**Streptomyces coelicolor SCO4583 (Polyprenyl diphosphate synthase)**

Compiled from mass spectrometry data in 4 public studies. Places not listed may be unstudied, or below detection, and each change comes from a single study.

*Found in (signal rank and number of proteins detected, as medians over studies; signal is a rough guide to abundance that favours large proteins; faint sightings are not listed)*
• cultured cells — #800 of 1700 (3 studies, 470 to 1100)

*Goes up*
• Streptomyces coelicolor colonies grown on SFM agar | strain 2H1I vs wild type | 3.8x (n=3)
• Streptomyces coelicolor colonies grown on SFM agar | strain 8H1B vs wild type | 2.2x (n=3)
• Streptomyces coelicolor colonies grown on SFM agar | strain 9H1A vs wild type | 2.5x (n=3)